Title: Putative lipid kinase SAUSA300_0711 (SAUSA300_0711), Staphylococcus aureus

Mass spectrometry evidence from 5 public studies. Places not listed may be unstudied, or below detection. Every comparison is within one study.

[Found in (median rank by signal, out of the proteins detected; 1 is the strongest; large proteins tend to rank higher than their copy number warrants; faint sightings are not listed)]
- cultured cells: #930 of 1500 (5 studies, 520 to 1100)

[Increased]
- 6 h vs 3 h of growth [cells of Staphylococcus aureus USA300 LAC grown in TSB]: 2× (n=4)
- 16 h vs 3 h of growth [cells of Staphylococcus aureus USA300 LAC grown in TSB]: 5.4× (n=4)
- 16 h vs 3 h of growth [secreted proteins from Staphylococcus aureus USA300 LAC cultures grown in TSB]: 2× (n=4)
- growth in milk vs growth on BHI [Staphylococcus aureus JE2 (MRSA) cultures grown on agar]: 1.5× (n=5)

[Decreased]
- 6 µM L15 (5 h) vs DMSO [Staphylococcus aureus USA300 Lac (JE2) cells]: 2.1× (n=4)